nusA (Transcription termination/antitermination protein NusA), Bacillus subtilis

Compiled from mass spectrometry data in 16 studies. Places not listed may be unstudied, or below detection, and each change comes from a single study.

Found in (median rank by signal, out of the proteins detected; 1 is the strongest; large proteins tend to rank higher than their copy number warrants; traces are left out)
- spores and germinating cells	rank 100 of 1500 (1 study)
- pellicle biofilm	rank 220 of 2500 (1 study)
- cultured cells	rank 190 of 1600 (9 studies, middle half 150 to 240)
- spores	rank 210 of 1500 (2 studies, 150 to 260)

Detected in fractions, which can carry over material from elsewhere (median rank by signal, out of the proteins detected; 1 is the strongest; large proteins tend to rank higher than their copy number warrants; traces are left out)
- cultured cells, soluble fraction	rank 130 of 1700 (1 study)
- cultured cells, cytosol	rank 180 of 930 (2 studies, 130 to 220)
- cultured cells, culture medium	rank 360 of 1300 (1 study)

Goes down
- 3% ethanol (60 min) vs untreated, in Bacillus subtilis PY79 wild-type cells: 1.5× (n=3)
- 3% ethanol (60 min) vs untreated, in stressosome deletion strain, in Bacillus subtilis PY79 cells with clean deletion of rsbRA-rsbS and all other stressosome components: 1.7× (n=3)
- 3% ethanol (60 min) vs untreated, in rsbRA/rsbS stop-codon strain, in Bacillus subtilis PY79 cells with stop codons in rsbRA and rsbS and deletion of other stressosome components: 1.7× (n=3)
- 60 min at 54 °C vs before heat shock, wild type, in Bacillus subtilis cultures grown in LB medium at 37 °C: 2× (n=3)